## Small molecules identified in cooked duck by untargeted LC-MS/MS

Cooked duck meat (Anas platyrhynchos) was extracted with ethanol and analysed by reverse-phase LC-MS/MS in positive ion mode. Names come from library matching of fragment spectra, which captures only a small set of readily ionised, well-documented compounds.

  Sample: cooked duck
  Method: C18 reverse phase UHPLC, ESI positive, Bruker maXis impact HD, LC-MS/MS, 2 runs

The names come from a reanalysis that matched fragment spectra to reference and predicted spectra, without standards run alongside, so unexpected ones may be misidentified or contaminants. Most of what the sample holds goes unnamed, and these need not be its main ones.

Anserine: seen in 2 of 2 runs; Carnosine: seen in 2 of 2 runs; Feruloyltyramine: seen in 2 of 2 runs; Piperanine: seen in 2 of 2 runs; Piperine: seen in 2 of 2 runs; Piperylin: seen in 2 of 2 runs; Riboflavin: seen in 2 of 2 runs; Tryptophan: seen in 2 of 2 runs; 3-Methylhistidine: seen in 1 of 2 runs; Lumichrome: seen in 1 of 2 runs; N-Feruloyl-3-methoxytyramine: seen in 1 of 2 runs; Piperlonguminine: seen in 1 of 2 runs; Pipernonaline: seen in 1 of 2 runs; Piperolein B: seen in 1 of 2 runs; Tyrosine: seen in 1 of 2 runs.

Anserine, carnosine and 3-methylhistidine are histidine-containing compounds typical of skeletal muscle. A series of piperamides (piperine, piperanine, piperylin, pipernonaline, piperolein B, piperlonguminine) points to black pepper used in seasoning. Hydroxycinnamoyl amines such as feruloyltyramine and N-feruloyl-3-methoxytyramine are plant products and most likely come from other ingredients of the dish.